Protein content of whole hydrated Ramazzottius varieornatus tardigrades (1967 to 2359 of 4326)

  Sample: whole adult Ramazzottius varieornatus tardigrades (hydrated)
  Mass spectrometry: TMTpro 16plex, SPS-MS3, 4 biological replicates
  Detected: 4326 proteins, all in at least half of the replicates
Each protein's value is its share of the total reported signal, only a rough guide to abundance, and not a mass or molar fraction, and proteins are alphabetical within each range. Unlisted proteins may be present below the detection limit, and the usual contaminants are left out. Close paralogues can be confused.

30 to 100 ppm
gene	protein
RvY_00172	Mitochondrial ribonuclease P catalytic subunit
RvY_00201-1	E3 ubiquitin-protein ligase
RvY_00237-1	Uncharacterized protein
RvY_00250	LIM domain-containing protein
RvY_00262	Chitin-binding type-2 domain-containing protein
RvY_00319-1	Protein YIPF
RvY_00378-1	Uncharacterized protein
RvY_00385-1	UV excision repair protein RAD23
RvY_00496-1	ZP domain-containing protein
RvY_00540	non-specific serine/threonine protein kinase
RvY_00549-1	RAP domain-containing protein
RvY_00608-1	ZZ-type domain-containing protein
RvY_00689-1	Mitochondrial folate transporter/carrier
RvY_00790-1	Peptidase M20 dimerisation domain-containing protein
RvY_00886-1	Tetratricopeptide repeat protein 7 N-terminal domain-containing protein
RvY_00888-1	Peptidase S1 domain-containing protein
RvY_00941-1	Uncharacterized protein
RvY_00964-1	non-specific serine/threonine protein kinase
RvY_01001-1	Thyroglobulin type-1 domain-containing protein
RvY_01169-1	Acyltransferase
RvY_01181-1	Tr-type G domain-containing protein
RvY_01206-1	Phospholipid-transporting ATPase
RvY_01223-1	Dickkopf N-terminal cysteine-rich domain-containing protein
RvY_01350-1	Ribosomal protein L37
RvY_01534-1	Mitochondrial import receptor subunit TOM70
RvY_01573-1	ATP-dependent DNA helicase 2 subunit 1
RvY_01585-1	Uncharacterized protein
RvY_01614-1	Protein kinase domain-containing protein
RvY_01618-1	Uncharacterized protein
RvY_02206-1	Translation initiation factor eIF2B subunit alpha
RvY_02296-1	Exonuclease domain-containing protein
RvY_02406-1	Pirin
RvY_02476-1	CHORD domain-containing protein
RvY_02481-1	CCR4-NOT transcription complex subunit 10
RvY_02489-1	Alpha-mannosidase
RvY_02525-1	Uncharacterized protein
RvY_02550-1	Myosin-VIIa
RvY_02689	Glycoside hydrolase family 31 N-terminal domain-containing protein
RvY_02762	PX domain-containing protein
RvY_02930-1	Uncharacterized protein
RvY_02936-1	ZP domain-containing protein
RvY_02941	Uncharacterized protein
RvY_03062-1	Hexosyltransferase
RvY_03336-1	dynamin GTPase
RvY_03364	Transmembrane 9 superfamily member
RvY_03487-1	V-type proton ATPase subunit F
RvY_03661-1	Peptidase M12B domain-containing protein
RvY_03710-1	SUEL-type lectin domain-containing protein
RvY_03764-1	Uncharacterized protein
RvY_03889-1	Major facilitator superfamily domain-containing protein 1
RvY_03890-1	GST C-terminal domain-containing protein
RvY_03921-1	PDZ domain-containing protein
RvY_03929-1	ERC protein 2
RvY_04012-1	Complexin
RvY_04013	Uncharacterized protein
RvY_04109-1	Cyclase
RvY_04239-1	26S proteasome non-ATPase regulatory subunit 4
RvY_04327-1	Glutathione transferase
RvY_04358-1	Peptidyl-prolyl cis-trans isomerase
RvY_04447	Suppressor of forked domain-containing protein
RvY_04462-1	Apolipoprotein D
RvY_04623	Attacin C-terminal domain-containing protein
RvY_04667-1	Sulfotransferase domain-containing protein
RvY_04694-1	Uncharacterized protein
RvY_04702-1	Bridge-like lipid transfer protein family member 1 C-terminal domain-containing protein
RvY_04835-1	DNA topoisomerase
RvY_04867-1	ubiquitinyl hydrolase 1
RvY_04885-1	Chitin-binding type-2 domain-containing protein
RvY_04920-1	GTP cyclohydrolase 1
RvY_04929-1	isoleucine--tRNA ligase
RvY_04964-1	Translocon Sec61/SecY plug domain-containing protein
RvY_05001-1	Ubiquitin-fold modifier-conjugating enzyme 1
RvY_05002-1	Haloacid dehalogenase-like hydrolase domain-containing protein 3
RvY_05019-1	Vacuolar protein sorting-associated protein 26
RvY_05032-1	Sarcolemmal membrane-associated protein
RvY_05049-1	Acetyl-coenzyme A synthetase
RvY_05059-1	Ubiquitin conjugation factor E4 A
RvY_05060-1	Phosphatidate cytidylyltransferase, mitochondrial
RvY_05063-1	Major facilitator superfamily (MFS) profile domain-containing protein
RvY_05090-1	ABC transmembrane type-1 domain-containing protein
RvY_05109-1	Small ribosomal subunit protein mS25
RvY_05114-1	Ribosomal RNA-processing protein 12-like conserved domain-containing protein
RvY_05121-1	Uncharacterized protein
RvY_05148-1	PH domain-containing protein
RvY_05160-1	Cathepsin F
RvY_05196-1	Ras-related GTP-binding protein
RvY_05217-1	Uncharacterized protein
RvY_05219-1	AAA+ ATPase domain-containing protein
RvY_05236-1	Mitochondrial inner membrane protease ATP23
RvY_05237-1	Sorbitol dehydrogenase
RvY_05253-1	Striatin N-terminal domain-containing protein
RvY_05289-1	Exocyst complex component Sec8
RvY_05328	EGF-like domain-containing protein
RvY_05377-1	UfSP1/2/DUB catalytic domain-containing protein
RvY_05479-1	4Fe-4S ferredoxin-type domain-containing protein
RvY_05528-1	Hormone-sensitive lipase
RvY_05576-1	Uncharacterized protein
RvY_05686	Asparagine synthetase [glutamine-hydrolyzing]
RvY_05742-1	Collagen IV NC1 domain-containing protein
RvY_05835-1	Uncharacterized protein
RvY_05838-1	Peptidyl-prolyl cis-trans isomerase
RvY_05852-1	WD repeat-containing protein 55 homolog
RvY_05925-1	Gamma-soluble NSF attachment protein
RvY_05933-1	Saposin B-type domain-containing protein
RvY_05941	RRM domain-containing protein
RvY_05991-1	serine C-palmitoyltransferase
RvY_06020-1	FAD-binding PCMH-type domain-containing protein
RvY_06034	Uncharacterized protein
RvY_06100-1	NADH dehydrogenase [ubiquinone] 1 alpha subcomplex subunit 2
RvY_06195-1	FAM21/CAPZIP domain-containing protein
RvY_06210-1	Uncharacterized protein
RvY_06248-1	Polypeptide N-acetylgalactosaminyltransferase
RvY_06254-2	Uncharacterized protein
RvY_06292-1	Uncharacterized protein
RvY_06352-1	Solute-binding protein family 3/N-terminal domain-containing protein
RvY_06448-1	Translin
RvY_06524-1	LIM zinc-binding domain-containing protein
RvY_06532-1	Charged multivesicular body protein 5
RvY_06574-1	Uncharacterized protein
RvY_06597-1	DJ-1/PfpI domain-containing protein
RvY_06795-1	SOD_CuZN10
RvY_06796-1	Protein BANP
RvY_06975-1	MPN domain-containing protein
RvY_07025-1	Fe2OG dioxygenase domain-containing protein
RvY_07070	Uncharacterized protein
RvY_07075-1	Adenine phosphoribosyltransferase
RvY_07147-1	PPIase FKBP-type domain-containing protein
RvY_07148-1	N-acetylgalactosaminide beta-1,3-galactosyltransferase
RvY_07172-1	Phospholipid/glycerol acyltransferase domain-containing protein
RvY_07213-1	Methyltransferase domain-containing protein
RvY_07296-1	CAHS9
RvY_07476-1	SEA domain-containing protein
RvY_07483-1	Tetratricopeptide SHNi-TPR domain-containing protein
RvY_07530	Large ribosomal subunit protein bL28m
RvY_07531-1	Vacuolar protein sorting-associated protein 52 homolog
RvY_07538-1	Uncharacterized protein
RvY_07631-1	26S proteasome non-ATPase regulatory subunit 6
RvY_07670-1	PH domain-containing protein
RvY_07675-1	COP9 signalosome complex subunit 3
RvY_07690-1	Guanine nucleotide-binding protein G(O) subunit alpha
RvY_07710-1	Uncharacterized protein
RvY_07727	RRM domain-containing protein
RvY_07730-1	Uncharacterized protein
RvY_07898-1	Importin N-terminal domain-containing protein
RvY_07966	Sulfotransferase domain-containing protein
RvY_08095-1	Signal peptidase complex subunit 2
RvY_08129-1	FAM98A
RvY_08159-1	RRM domain-containing protein
RvY_08186-1	Coatomer subunit epsilon
RvY_08196-1	Chitin-binding type-2 domain-containing protein
RvY_08228-1	Calpain catalytic domain-containing protein
RvY_08229-1	Roadblock/LAMTOR2 domain-containing protein
RvY_08284-1	Uncharacterized protein
RvY_08349-1	Nuclear pore protein
RvY_08546-1	Peptidase S1 domain-containing protein
RvY_08575-1	SPARC/Testican calcium-binding domain-containing protein
RvY_08660	Synaptosomal-associated protein
RvY_08690-1	RRM domain-containing protein
RvY_08867-1	3-dehydrosphinganine reductase
RvY_08905	Phosphodiesterase
RvY_09006	Uncharacterized protein
RvY_09023	Uncharacterized protein
RvY_09051-1	Uncharacterized protein
RvY_09073-1	EF-hand domain-containing protein
RvY_09141-1	Translation initiation factor eIF2B subunit delta
RvY_09226-1	Malic enzyme
RvY_09310	Histone deacetylase interacting domain-containing protein
RvY_09333-1	Gustatory receptor
RvY_09337-1	MI domain-containing protein
RvY_09374-1	Small ribosomal subunit protein mS35 mitochondrial conserved domain-containing protein
RvY_09375	cGMP-dependent protein kinase interacting domain-containing protein
RvY_09448	Up-regulated during skeletal muscle growth protein 5
RvY_09507-1	Signal recognition particle 54 kDa protein
RvY_09519-1	RRM domain-containing protein
RvY_09524-1	UfSP1/2/DUB catalytic domain-containing protein
RvY_09582-1	Phosphorylase b kinase regulatory subunit
RvY_09600-1	Triokinase/FMN cyclase
RvY_09621-1	non-specific serine/threonine protein kinase
RvY_09654	L-serine deaminase
RvY_09686	Uncharacterized protein
RvY_09712	Ragulator complex protein LAMTOR1
RvY_09823-1	Proteasome subunit alpha type
RvY_09952-1	Nucleosome assembly protein
RvY_09974-1	Large ribosomal subunit protein bL19m
RvY_10014-1	AMP-binding enzyme C-terminal domain-containing protein
RvY_10090-1	Coiled-coil domain-containing protein 93
RvY_10096-1	Serine/arginine-rich splicing factor 2
RvY_10182-1	Tryptophan 2,3-dioxygenase
RvY_10234	S-methyl-5-thioribose-1-phosphate isomerase
RvY_10249-1	ATP-binding cassette sub-family B member 6
RvY_10291-1	Protein-tyrosine phosphatase receptor IA-2 ectodomain domain-containing protein
RvY_10339-1	Ig-like domain-containing protein
RvY_10398-1	Major facilitator superfamily (MFS) profile domain-containing protein
RvY_10399-1	Purple acid phosphatase
RvY_10410-1	NEDD8-activating enzyme E1 regulatory subunit
RvY_10429-1	Glucuronosyltransferase
RvY_10455-1	Transmembrane protein 65
RvY_10463-1	Hemerythrin-like domain-containing protein
RvY_10511-1	FAM91 N-terminal domain-containing protein
RvY_10529	small monomeric GTPase
RvY_10535	UDP-glucuronosyltransferase
RvY_10546-1	BSD domain-containing protein
RvY_10572-1	Sm domain-containing protein
RvY_10705-1	Uncharacterized protein
RvY_10749-1	UDP-glucuronosyltransferase
RvY_10798-1	Thioredoxin
RvY_10814-1	Fe2OG dioxygenase domain-containing protein
RvY_10817-1	RING-type domain-containing protein
RvY_11034	HMG box domain-containing protein
RvY_11045-1	WD repeat and FYVE domain-containing protein 3
RvY_11057-1	C2 domain-containing protein
RvY_11086-1	Stress-activated protein kinase JNK
RvY_11112-1	Myosin motor domain-containing protein
RvY_11259	RH1 domain-containing protein
RvY_11323	Uncharacterized protein
RvY_11331-1	Dynamin-type G domain-containing protein
RvY_11351	VWFA domain-containing protein
RvY_11357-1	Major facilitator superfamily (MFS) profile domain-containing protein
RvY_11369	Polyprenyldihydroxybenzoate methyltransferase
RvY_11372-1	MHD domain-containing protein
RvY_11513-1	non-specific serine/threonine protein kinase
RvY_11519-1	Endoplasmic reticulum vesicle transporter C-terminal domain-containing protein
RvY_11530-1	FYVE-type domain-containing protein
RvY_11626-1	Papilin
RvY_11710-1	Serine/threonine-protein kinase TOR
RvY_11740-1	Multidrug resistance-associated protein 1
RvY_11751-1	MoaB/Mog domain-containing protein
RvY_11939-1	SUEL-type lectin domain-containing protein
RvY_12140-1	beta-glucosidase
RvY_12183-1	Sulfotransferase domain-containing protein
RvY_12199-1	GYF domain-containing protein
RvY_12292-1	ZP domain-containing protein
RvY_12310-1	K Homology domain-containing protein
RvY_12315	RRM domain-containing protein
RvY_12321-1	Eukaryotic translation initiation factor 4E transporter
RvY_12363-1	Lipid scramblase CLPTM1L
RvY_12529-1	Metalloendopeptidase
RvY_12539-1	Protein TEX261
RvY_12618	Polypeptide N-acetylgalactosaminyltransferase
RvY_12622-1	Uncharacterized protein
RvY_12625-1	Ribosome recycling factor domain-containing protein
RvY_12664-1	2-(3-amino-3-carboxypropyl)histidine synthase subunit 2
RvY_12705-1	Uridine 5-monophosphate synthase
RvY_12732-1	PIPK domain-containing protein
RvY_12737-1	DNA-directed RNA polymerase subunit beta
RvY_12752-1	PSI domain-containing protein
RvY_12757-1	Lanosterol 14-alpha demethylase
RvY_12775-1	Uridylate-specific endoribonuclease
RvY_12783-1	SSD domain-containing protein
RvY_12795-1	Uncharacterized protein
RvY_12938-1	Sm domain-containing protein
RvY_12948-1	Nucleoporin SEH1
RvY_13023-1	Nucleotidyl transferase domain-containing protein
RvY_13055-1	Spindle assembly checkpoint component MAD1
RvY_13062-1	non-specific serine/threonine protein kinase
RvY_13068-1	Vacuolar protein-sorting-associated protein 36
RvY_13135-1	Thioredoxin domain-containing protein
RvY_13184-1	HMG box domain-containing protein
RvY_13225	Sushi domain-containing protein
RvY_13241-1	MD-2-related lipid-recognition domain-containing protein
RvY_13263-1	NADP-dependent oxidoreductase domain-containing protein
RvY_13336	Cytochrome P450
RvY_13383-1	PH domain-containing protein
RvY_13482-1	SCD domain-containing protein
RvY_13582-1	Casein kinase II subunit beta
RvY_13662-1	sn-1-specific diacylglycerol lipase ABHD11
RvY_13671-1	Chitinase domain-containing protein 1
RvY_13734	TRUD domain-containing protein
RvY_13751-1	Transforming acidic coiled-coil-containing protein C-terminal domain-containing protein
RvY_13801-1	Glutamate decarboxylase
RvY_13832-1	Non-specific serine/threonine protein kinase
RvY_13883-1	Decapping nuclease
RvY_13901-1	Glutathione S-transferase omega
RvY_13925-1	Mitochondrial fission factor
RvY_13963	Diacylglycerol kinase
RvY_13983-1	HMG box domain-containing protein
RvY_13985-1	Transcription elongation factor spt6
RvY_14006-1	NADH dehydrogenase [ubiquinone] 1 beta subcomplex subunit 8, mitochondrial
RvY_14052-1	Metalloendopeptidase OMA1, mitochondrial
RvY_14073	Fe2OG dioxygenase domain-containing protein
RvY_14074-1	FACT complex subunit SSRP1
RvY_14176-1	AAA+ ATPase domain-containing protein
RvY_14321-1	U5 small nuclear ribonucleoprotein 40 kDa protein
RvY_14347-1	Uncharacterized protein
RvY_14362	Vacuolar protein sorting-associated protein 13B
RvY_14394-1	DDHD domain-containing protein
RvY_14405-1	Uncharacterized protein
RvY_14422-1	Cytosol aminopeptidase
RvY_14503-1	Proteasome activator complex subunit 4
RvY_14570-1	Phosphatidylinositol 4-kinase type 2
RvY_14596-1	Rad21/Rec8-like protein N-terminal domain-containing protein
RvY_14659-1	NADH dehydrogenase [ubiquinone] 1 beta subcomplex subunit 7
RvY_14702	PDZ domain-containing protein
RvY_14713-1	Complex III subunit 9
RvY_14760-1	Phosphatidylethanolamine-binding protein
RvY_14860-1	Adenylate kinase active site lid domain-containing protein
RvY_14872-1	NYN domain-containing protein
RvY_14888-1	Cytochrome c domain-containing protein
RvY_14929-1	long-chain-fatty-acid--CoA ligase
RvY_14935-1	Uncharacterized protein
RvY_15019-1	Cytochrome b5 heme-binding domain-containing protein
RvY_15091-1	EF-hand domain-containing protein
RvY_15129-1	Protein sleepless
RvY_15266-1	SGNH hydrolase-type esterase domain-containing protein
RvY_15348-1	BED-type domain-containing protein
RvY_15554-1	GPI ethanolamine phosphate transferase 3
RvY_15600-1	AP-3 complex subunit mu
RvY_15614-1	Major facilitator superfamily (MFS) profile domain-containing protein
RvY_15656-1	non-specific serine/threonine protein kinase
RvY_15663-1	Uncharacterized protein
RvY_15690-1	Acylglycerol kinase, mitochondrial
RvY_15711-1	Acyltransferase
RvY_15721-1	Cytochrome P450
RvY_15732-1	SLC26A/SulP transporter domain-containing protein
RvY_15846-1	Proline dehydrogenase
RvY_15850	Aspartate carbamoyltransferase
RvY_15988	Formamidopyrimidine-DNA glycosylase catalytic domain-containing protein
RvY_15992-1	Treh acid
RvY_16019-1	3-phosphoinositide-dependent protein kinase 1
RvY_16054	ABC-type glutathione-S-conjugate transporter
RvY_16172-1	RNA helicase
RvY_16261-1	Chloride channel CLIC-like protein 1
RvY_16313-1	Peptidase S9 prolyl oligopeptidase catalytic domain-containing protein
RvY_16323-1	GH3 domain-containing protein
RvY_16378-1	Secreted protein
RvY_16399-1	Apple domain-containing protein
RvY_16559-1	Uncharacterized protein
RvY_16576-1	ABCB1
RvY_16660-1	UDP-glucuronosyltransferase
RvY_16699-1	DZF domain-containing protein
RvY_16729-1	Guanine nucleotide-binding protein G(O) subunit alpha
RvY_16742	HotDog ACOT-type domain-containing protein
RvY_16771-1	Uncharacterized protein
RvY_16795	CUB domain-containing protein
RvY_16836-1	GH16 domain-containing protein
RvY_16879-1	Signal recognition particle subunit SRP72
RvY_16942	N-acetylneuraminate lyase
RvY_16958-1	Peptidase M12A domain-containing protein
RvY_16982-1	Cytosolic Fe-S cluster assembly factor NUBP1 homolog
RvY_17007-1	Hexosyltransferase
RvY_17068-1	Cytidyltransferase-like domain-containing protein
RvY_17111-1	non-specific serine/threonine protein kinase
RvY_17226-1	Delta(3,5)-Delta(2,4)-dienoyl-CoA isomerase, mitochondrial
RvY_17260-1	Lipase domain-containing protein
RvY_17283-1	Uncharacterized protein
RvY_17293-1	DNA polymerase
RvY_17300-1	Glucose/Sorbosone dehydrogenase domain-containing protein
RvY_17367-1	EF-hand domain-containing protein
RvY_17478-1	Bax inhibitor 1
RvY_17525-1	WH1 domain-containing protein
RvY_17538-1	Ketoreductase domain-containing protein
RvY_17577-1	Spaetzle domain-containing protein
RvY_17598	Serine/threonine-protein phosphatase
RvY_17605-1	K Homology domain-containing protein
RvY_17652-1	Cell division control protein 42 homolog
RvY_17687-1	Interferon-related developmental regulator N-terminal domain-containing protein
RvY_17707-1	Uncharacterized protein
RvY_17737-1	Centromere/kinetochore protein zw10 C-terminal domain-containing protein
RvY_17808-1	long-chain-fatty-acid--CoA ligase
RvY_17811-1	peptidylglycine monooxygenase
RvY_17813-1	RRM domain-containing protein
RvY_17841-1	leucine--tRNA ligase
RvY_17846-1	VWFA domain-containing protein
RvY_17946-1	Cytoplasmic FMR1-interacting protein
RvY_18109-1	Clathrin light chain
RvY_18133-1	ATPase ASNA1 homolog
RvY_18149-1	Tubulin--tyrosine ligase-like protein 12
RvY_18151-1	Gelsolin-like domain-containing protein
RvY_18182-1	AMP deaminase
RvY_18256	Protein kinase domain-containing protein
RvY_18258-1	CTLH domain-containing protein
RvY_18335-1	Thioredoxin domain-containing protein 9
RvY_18374-1	thioredoxin-dependent peroxiredoxin
RvY_18473	UBX domain-containing protein
RvY_18476-1	Nucleolar protein 10
RvY_18499-1	Large ribosomal subunit protein bL21m
RvY_18543-1	Selenoprotein O
RvY_18551	HTH CENPB-type domain-containing protein
RvY_18608-1	mRNA decay factor PAT1 domain-containing protein
RvY_18611-1	Replication protein A subunit
RvY_18664-1	FAS1 domain-containing protein
RvY_18683-1	Nuclear receptor domain-containing protein
RvY_18763	DNA ligase
RvY_18853-1	Ubiquitin carboxyl-terminal hydrolase
RvY_18878-1	Putative rRNA methyltransferase
RvY_18879-1	Uncharacterized protein
RvY_18883-1	NADH dehydrogenase [ubiquinone] 1 alpha subcomplex subunit 13
RvY_19036-1	Uncharacterized protein
RvY_19062-1	DUF19 domain-containing protein
RvY_19098-1	Long-chain-fatty-acid--CoA ligase
RvY_19200-1	CUB domain-containing protein
RvY_19289-1	oligopeptidase A
RvY_19297-1	MARVEL domain-containing protein